# TGGT1_216190 Uncharacterized protein in Toxoplasma gondii

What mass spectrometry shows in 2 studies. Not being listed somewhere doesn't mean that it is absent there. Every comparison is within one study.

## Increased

- Toxoplasma gondii GT1 tachyzoites purified from infected human foreskin fibroblast cultures | iron depletion (deferoxamine) vs control | 2.3x (n=3)
- Toxoplasma gondii tachyzoites (RH dKU80 background) complemented with TgPRO, grown in human fibroblasts and isolated | 1% oxygen vs 21% oxygen, in parasites with wild-type TgPRO | 1.8x (n=3)
- Toxoplasma gondii tachyzoites (RH dKU80 background) complemented with TgPRO, grown in human fibroblasts and isolated | 1% oxygen vs 21% oxygen, in parasites with RNA-binding-deficient TgPRO mutant | 1.4x (n=3)